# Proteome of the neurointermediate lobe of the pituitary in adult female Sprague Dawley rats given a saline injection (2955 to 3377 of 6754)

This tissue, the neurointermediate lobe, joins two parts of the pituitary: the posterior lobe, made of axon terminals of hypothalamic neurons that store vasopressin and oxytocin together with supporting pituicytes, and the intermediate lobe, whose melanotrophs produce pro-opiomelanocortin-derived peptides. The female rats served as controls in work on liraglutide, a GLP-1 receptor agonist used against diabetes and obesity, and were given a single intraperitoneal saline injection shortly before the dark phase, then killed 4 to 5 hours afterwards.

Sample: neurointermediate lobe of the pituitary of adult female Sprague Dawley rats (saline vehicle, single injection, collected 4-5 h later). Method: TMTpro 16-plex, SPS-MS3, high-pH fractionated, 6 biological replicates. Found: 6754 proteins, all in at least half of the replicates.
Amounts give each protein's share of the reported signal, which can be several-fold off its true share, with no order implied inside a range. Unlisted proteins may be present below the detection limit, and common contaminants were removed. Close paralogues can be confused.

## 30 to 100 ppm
Mitochondrial carrier triple repeat 1 (A0A8I5YBE2); Abcb10 [Q5FVL8]; Abhd17b [Q6AY17]; Abhd4 [D3ZAW4]; AC132020.1 [A0A8I6A554]; Acsf3 [D3ZUX7]; Actl6a [Q4KM87]; Acyp2 [P35745]; Ada [Q920P6]; Adar [A0A8I6AEC1]; Adck1 [A0A8I5Y874]; Adgrl1 [A0A8I6A141]; Adgrl2 [A0A8I6A5I7]; Adgrl3 [Q9Z173]; Adprhl2 [B0K017]; Aftph [A0A8I6A421]; Agfg2 [A0A0G2K7G2]; Akap13 [A0A8I6AJL6]; Akap7 [A0A8I5ZX86]; Akt2 [A0A8I5Y943]; Aldh1a7 [P13601]; Amacr [P70473]; Arap1 [A0A8I6AQA1]; Arf4 [P61751].
Arfrp1 [Q63055]; Arg2 [O08701]; Arhgap17 [Q99N37]; Arhgap26 [A0A8I6APL5]; Arhgef10l [A0A8I5ZLV5]; Arl5a [P51646]; Armc9 [F1M3U9]; Armcx3 [A0A8I6AF34]; Armh3 [A0A8I6A824]; Arpc5l [A1L108]; Atg4b [A0A8I5ZQY4]; Atg9a [Q5FWU3]; Atp1b2 [P13638]; Atp5if1 [Q03344]; Atp5mpl [D3Z9R8]; Avl9 [A0A8I5ZNY0]; UPF0729 protein C18orf32 homolog (B1WC88); B4gat1 [D3ZHA1]; Banf1 [Q9R1T1]; Bcat2 [O35854]; Bin2 [Q68FR2]; Brsk1 [B2DD29]; Bsg [P26453]; Btf3l4 [D4A3I4].
C2cd2l [F7EUW3]; C4b [Q6MG90]; Caap1 [G3V6Y7]; Camk1d [A0A8I6AUH0]; Camk4 [P13234]; Camsap1 [A0A0G2K5T1]; Carhsp1 [A0A8I6AMM1]; Carmil1 [A0A8I6AJW0]; Cavin3 [Q9Z1H9]; Cd151 [Q9QZA6]; Cd44 [D3ZGF1]; Cd93 [Q9ET61]; Cdc16 [Q4V884]; Cdh11 [F1MAH6]; Cdh9 [D3ZFQ5]; Celf2 [A0A8I5ZWW9]; Cfap418 [Q6AY71]; Cfd [P32038]; Cgref1 [A0A8I5ZP33]; Cherp [D3ZAX5]; Chtopl1 [M0RDD7]; Cirbp [P60825]; Ckm [A0A0G2JSP8]; Clk2 [A0A8J8YHW4].
Clpb [A0A8I5ZSR8]; Cnn2 [D3ZRX9]; Cnot9 [Q5PQL2]; Cntnap1 [P97846]; Commd5 [Q9ERR2]; Commd8 [B0K015]; Coq9 [Q68FT1]; Cpamd8 [A0A8I6AMC9]; Cpsf3 [A0A8I6AQC0]; Creld2 [A0A8I6G5R7]; Ctnnbl1 [Q4V8K2]; Ctr9 [A0A8I5ZQE7]; Cwf19l1 [D3Z863]; Cyb5r2 [A0A0G2KB07]; Cybc1 [A0A8I5YC22]; D2hgdh [P84850]; Dcun1d1 [A0A8I5Y621]; Ddx41 [A0A8I6AB28]; Decr1 [Q64591]; Dglucy [D4A9W3]; Dhrs11 [G3V978]; Dhx57 [A0A0G2JZH9]; Dip2b [A0A8I6ABD0]; Dis3l2 [D3ZIL9].
Dkk3 [B1H219]; Dmac2l [Q5XIM4]; Dnajc8 [A0A8I5ZVD5]; Dnajc9 [F7FIQ4]; Dnal1 [A0A096MJZ0]; Dock10 [A0A8I6ADN8]; Dpp7 [Q9EPB1]; Dtd1 [B0K014]; Efemp2 [A0A0G2K2R5]; Eif2b4 [A0A8I6AJA8]; Eif4b [F7FBH3]; Emc8 [Q5FVL2]; Enpp1 [G3V7V4]; ENSRNOG00000064589 [A0A8I6A4U0]; Entpd5 [Q6P6S9]; Ephb2 [A0A0G2JY48]; Eri3 [M0R8C5]; Exoc6 [F1M0F4]; Exosc10 [D4A1X2]; F13a1 [G3V811]; F9 [P16296]; Fat1 [A0A0G2K5L1]; Fau [P62864]; Fen1 [Q5XIP6].
Fhit [A0A8I6AAY9]; Fkbp7 [A0A8I6AE14]; Fkbp8 [Q3B7U9]; Fmnl1 [A0A0G2JYU6]; Fmr1 [A0A0G2JZV8]; Fpgt [A0A0G2K0C0]; Fth1 [Q66HI5]; Gab1 [D3ZAL7]; Galns [Q32KJ6]; Gatm [A0A140TA89]; Gga1 [A0A8I6GEK9]; Gga2 [G3V8F7]; Ggt7 [Q99MZ4]; Gigyf2 [A0A8I5ZS67]; Glrx2 [Q6AXW1]; Gmds [Q3MHS7]; Gmpr2 [Q5FVP6]; Gna11 [A0A8I6G6A0]; Gnb4 [O35353]; Gnpda2 [B5DEZ6]; Gnpnat1 [B1H249]; Gnptg [B0BNH1]; Gosr2 [O35165]; Gpcpd1 [A0A8I6GDY1].
Gpd1 [O35077]; Gpm6a [Q812E9]; Grip1 [A0A8I6GEA5]; Gstm4 [A0A8I5ZKM2]; Gstt1 [Q01579]; Gstt3 [A0A8I5ZLR0]; Gtf2b [P62916]; Gyg1 [F8WFR6]; H1-1 [D4A3K5]; Hacl1 [A0A8I6G9A1]; Hebp1 [B4F7C7]; Hepacam [A0A8I6B3X3]; Hexd [F1LR76]; Hint3 [A0A8I6GJQ3]; Hist1h1d [M0R7B4]; Hmgb3 [F7EWK1]; Hpcal4 [P35332]; Hspa14 [Q6AYB4]; Htra2 [B0BNB9]; Icam1 [Q00238]; Ifi35 [A0A8I6ACU1]; Ifi47 [F1MAC0]; Ift140 [F1LY69]; Igbp1 [O08836].
Ikzf4 [D4A636]; Insr [T2CB11]; Ints3 [A0A8I6G926]; Ints4 [D3ZZQ6]; Irf2bpl [M0R567]; Itgb5 [A0A8I5ZKE8]; Katnb1 [A0A0G2JX20]; Kcnma1 [A0A8I5ZV96]; Kctd14 [F1M0C4]; Khk [A0A8I6G7X9]; Kifap3 [A0A8I5ZXB9]; Klhl22 [D3ZZC3]; Kpna4 [F7FQB8]; Lactb [D3ZFJ6]; Lamtor3 [Q5U204]; Larp7 [Q5XI01]; Lingo1 [A0A8I5ZPI2]; Lmbrd2 [D3ZUP8]; Lmcd1 [Q6AYF2]; LOC100360057 [Q6PDV8]; LOC100362432 [Q5XIW0]; LOC100910017 [D3ZX87]; LOC100912599 [M0RAX2]; LOC102556347 [A0A0G2K658].
LOC108348074 [F1LPD0]; LOC360919 [F7FAY5]; LOC679539 [A0A8I5ZN75]; LOC690000 [A0A8I6ACX1]; Lrch1 [A0A8I6AAA9]; Lrrc1 [G3V6R4]; Lrrc4b [P0CC10]; Lsm14b [A0A8I5Y947]; Lsm2 [Q6MG66]; Ltbp3 [F1LRT0]; Luc7l2 [A0A8J8XLZ3]; Lypla2 [Q9QYL8]; Maged1 [Q9ES73]; Man2a2 [D4A4J3]; Mapk3 [P21708]; Matn2 [F1LXS3]; Mboat7l1 [G3V7N6]; Mcf2l [A0A8I5ZWU6]; Mecr [A0A140TAE6]; Mfn1 [A0A8I6GGI5]; Mgat2 [Q09326]; Mical1 [D3ZBP4]; Mical3 [A0A8I6AHY7]; Micos13 [M0R719].
Micu1 [Q6P6Q9]; Mms19 [M0R6T4]; Morf4l1 [Q6AYU1]; Mrpl13 [Q5XFW4]; Mrpl39 [M0R6J0]; Mrps25 [Q4QR80]; Mrps26 [Q9EPJ3]; Mrps30 [D4A833]; Mrps7 [Q5I0K8]; Mrps9 [B0BN68]; Msh6 [A0A1W2Q695]; Msra [Q923M1]; Mtap [A0A0G2K583]; Mtmr6 [A0A8I6AFC4]; Mtx1 [A0A0G2JU49]; Mtx2 [A0A8I6A0S6]; Mvd [A0A8I6G6D2]; Mvk [A0A8I5Y175]; Mycbp [A0A8I5ZT87]; Myg1 [Q641W2]; Naa10 [D3ZUQ2]; Nab2 [A0A8I6B288]; Nagk [P81799]; Nat1 [P50297].
Ncald [Q5PQN0]; Ndufs4 [A0A8I5ZK55]; Negr1 [A0A8I6AJV3]; Nelfb [D4ACV0]; NEWGENE_1308171 [A0A1W2Q6Q0]; NEWGENE_1309147 [A0A8I6AQB7]; Nfic [A0A8I5ZZR6]; Ngly1 [Q5XI55]; Nipbl [A0A8I6AXR8]; Nipsnap1 [A0A8I5ZW49]; Nmi [A0A8I6A371]; Npdc1 [F7EWX9]; Npepl1 [D4A3E2]; Npr2 [A0A8I6GEF8]; Nr3c1 [E9PT44]; Nrbp1 [A0A8I6GII5]; Nudcd1 [B5DFD1]; Numbl [A1L1I3]; Nup58 [P70581]; Nup85 [A0A8I6GKK7]; Ociad1 [Q5XIG4]; Opcml [A0A0G2K657]; Optn [Q8R5M4]; Osbpl2 [A0A8I6AI28].
Ig gamma-1 chain C region (P20759); P3h4 [Q64375]; P4ha1 [A0A8I6ASU1]; Pald1 [D3ZCT5]; Papola [D3ZK96]; Pdcd10 [A0A8I6AJ47]; Pdcd11 [A0A8I6AFK2]; Pdzd8 [D3ZXY2]; Pfdn1 [D3ZX38]; Pgam5 [Q562B5]; Pgk2 [Q5XIV1]; Pip4p1 [Q5PPM8]; Pithd1 [A0A8I6AJ04]; Pkia [A0A8I5Y0V3]; Plcd1 [P10688]; Plcl2 [F1M324]; Pnpla8 [D3ZRC4]; Poglut1 [A0A140TAF7]; Pon2 [Q6AXM8]; Ppm1e [Q80Z30]; Ppp1r1b [A0A8I5YCG8]; Ppp1r2 [P50411]; Ppp2r5a [D3ZDI7]; Ppp4r1 [Q8VI02].
Ppp4r3a [A0A8I6AS21]; Prdx4 [A0A8I6AL33]; Prnp [P13852]; Prps2 [P09330]; Psmb6 [P28073]; Ptdss1 [A0A0G2K2U0]; Ptgs1 [Q66HK3]; Qpct [D4AC85]; Rab24 [A0A096MKB0]; Rab28 [P51158]; Rab2b [Q3B7V5]; Rab31 [A0A0G2JSZ1]; Rab34 [A0A0G2K738]; Rab4a [P05714]; Rab5a [A0A8I5ZS76]; Rab9a [Q99P75]; Rab9b [D3ZP15]; Rad50 [Q9JIL8]; Rai14 [Q5U312]; Ralb [P36860]; Raph1 [A0A8I6A272]; Rasgrp1 [Q9R1K8]; Rbbp4 [A0A8I6AQI0]; Rbbp9 [O88350].
Rbm4b [Q64LC9]; RGD1306556 [A0A0G2JZ88]; Rmdn3 [Q66H15]; Rnf123 [D3ZXK7]; Rpa3 [D4A845]; Rpl37a [P61515]; Rpp40 [A0A8I5Y2C9]; Rprd1a [D4AAU4]; Rps27 [Q71TY3]; Rras2 [Q5BJU0]; S100a1 [P35467]; S100b [P04631]; Safb2 [A0A8I6AJV7]; Sbds [Q5RK30]; Scn9a [O08562]; Sec11a [A0A8I6GE40]; Sec61a1 [P61621]; Sel1l [G3V9D3]; Serpina3m [F1LR92]; Set [Q63945]; Sgpl1 [Q8CHN6]; Shroom2 [A0A8I6A0R5]; Slc24a2 [A0A8I6GKF7]; Slc25a10 [A0A8I5Y824].
Slc25a20 [P97521]; Slc2a3 [A0A0G2JVB0]; Slc6a6 [A0A8I6AL67]; Slirp [D4A4W6]; Slit2 [A0A0G2KA49]; Smpd4 [A0A8I6GLJ2]; Snph [B5DF41]; Snrk [Q63553]; Snx17 [A0A8I6GA49]; Snx19 [A0A8I6ABN1]; Sorl1 [P0DSP1]; Spg21 [A0A8I6GKW0]; Sqstm1 [O08623]; Sra1 [Q6QGW5]; Srgap2 [D4A208]; Srp19 [B2RZ66]; Srsf11 [A0A0G2QC38]; Srsf7 [D4A720]; Stambp [Q8R424]; Stard10 [A0A8I5Y8Z4]; Stat6 [A0A0G2K2M3]; Stmn3 [D3ZI49]; Ston2 [D4AB66]; Stra6 [Q4QR83].
Strn [A0A8I6AG38]; Stxbp5l [D3ZU84]; Sugp1 [Q68FU8]; Synpo2 [D4A702]; Syt4 [P50232]; Sytl2 [A0A8I5Y7C8]; Tab1 [A0A0U1RRU5]; Tamm41 [D3ZKT0]; Tbc1d13 [D4AEG7]; Tbca [Q6PEC1]; Tbcel [A0A8I5ZV57]; Tcea1 [Q4KLL0]; Tent5a [D3ZH34]; Terf2ip [Q5EAN7]; Tex2 [G3V9L1]; Them4 [Q566R0]; Timm10 [P62074]; Timm29 [D3ZEG8]; Tmem181 [A0A8I6AUF9]; Tmem263 [A0A8I6AQR3]; Tmem65 [A0A8I6AVM0]; Tmem87a [A0A8I6ACY3]; Tmem9b [D3ZW49]; Tmod1 [Q6IMZ5].
Tmsb4x [P62329]; Tomm22 [Q75Q41]; Tpm2 [A0A8I5ZZ90]; Trabd [D3ZML4]; Trappc2l [B2RYU6]; Trappc3 [Q5U1Z2]; Trappc9 [E9PU02]; Trim5 [Q6AYT1]; Trip10 [A0A8I6AQN3]; Trpv2 [Q9WUD2]; Tsfm [Q9QYU2]; Tspan3 [Q66H06]; Ttc39b [D3ZC96]; Ttc8 [B1WBT5]; Tuba1c [Q6AYZ1]; Tubg1 [P83888]; Tubgcp2 [B2RYP8]; Ube2z [Q3B7D1]; Ubp1 [A0A8I6GFC7]; Ubqln4 [D4A3P1]; Ubxn4 [A0A8I5ZL25]; Ufm1 [Q5BJP3]; Uhrf1bp1l [M0R8V0]; Uqcc2 [B5DFN3].
Usp4 [B2GUZ1]; Vps26c [E9PU42]; Vps28 [B5DEN9]; Vwa1 [Q642A6]; Wasf3 [M0R7F3]; Washc4 [D4A7I6]; Wbp11 [Q5PQQ2]; Wdr18 [F1LR39]; Wdr45b [Q2MCP5]; Wdr91 [B2RYI0]; Wipf2 [D3ZUD3]; Xrn1 [D4ABN8]; Zc3h18 [A0A140TAG3]; Zmynd8 [A0A8I5XZV4]; Zyg11b [F1M8P2].